Title: TG 20:4_44:6

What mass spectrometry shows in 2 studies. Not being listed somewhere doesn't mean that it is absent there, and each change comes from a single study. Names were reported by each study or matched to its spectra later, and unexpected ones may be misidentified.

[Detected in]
  liver tumor (Mus musculus) [1 study]

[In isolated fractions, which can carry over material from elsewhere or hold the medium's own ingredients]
  SH-SY5Y cells, endolysosomes (Homo sapiens) [1 study]

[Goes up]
  hepatocellular carcinoma tumor tissue of adult male C57BL/6N mice vs liver of adult male C57BL/6N mice | tumor vs adjacent liver, high fat diet with diethylnitrosamine | 25-fold (n=4)